# Homo sapiens Zinc finger and SCAN domain-containing protein 5A (ZSCAN5A)

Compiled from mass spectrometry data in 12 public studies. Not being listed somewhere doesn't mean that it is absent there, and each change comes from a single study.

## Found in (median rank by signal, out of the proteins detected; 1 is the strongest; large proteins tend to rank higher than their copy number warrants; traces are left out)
- hCMEC/D3 cells [rank 1400 of 3200 (1 study)]
- LP-1 cells [rank 2900 of 8100 (1 study)]
- OPM-2 cells [rank 5300 of 8100 (1 study)]

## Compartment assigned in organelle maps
- nucleus [NCI-H1975 cells]

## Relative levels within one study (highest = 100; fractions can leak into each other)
- SUM185PE cells 100, HCC1937 cells 60, MDA-MB-453 cells 44, BT-549 cells 42, down to MDA-MB-231 cells 27

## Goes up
- gefitinib (48 h) vs untreated, both with control siRNA, in human A431 epidermoid carcinoma cells: 1.5-fold (n=3)
- elesclomol with CuCl2 vs vehicle (DMSO), in human HT-1080 fibrosarcoma cells: 1.4-fold (n=3)
- squamous cell carcinoma vs adenocarcinoma, in early-stage non-small cell lung cancer tumours: 1.3-fold (n=32)
- large cell neuroendocrine carcinoma vs adenocarcinoma, in early-stage non-small cell lung cancer tumours: 1.7-fold (n=10)

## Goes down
- 10 mM FAC with copper vs 10 mM FAC alone, in human Huh7 hepatoma cells: 1.6-fold (n=4)
- IFN-γ (48 h) vs no IFN-γ, both with negative control siRNA, in human NCI-H1944 lung adenocarcinoma cells: 1.4-fold (n=3)

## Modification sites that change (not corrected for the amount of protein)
- S245 phosphorylation (Q9BUG6): 30 min anti-IgM stimulation vs unstimulated, both with DMSO solvent, in human BL-2 Burkitt lymphoma cells: 1.4-fold higher (n=2)
- S295 phosphorylation (Q9BUG6): cisplatin for 24 h vs untreated, V5-CT45 cells, in human OVCAR5 ovarian cancer cells: quantified only in CT45 cisplatin 24h (n=4)
- S296 phosphorylation (Q9BUG6): 10% serum (10 min) vs untreated, in human HaCaT cells: 40-fold lower (n=4)
- S296 phosphorylation (Q9BUG6): 8 days vs 0 min of differentiation, in human pluripotent stem cells differentiating into cerebral organoids: 1.4-fold higher (n=4)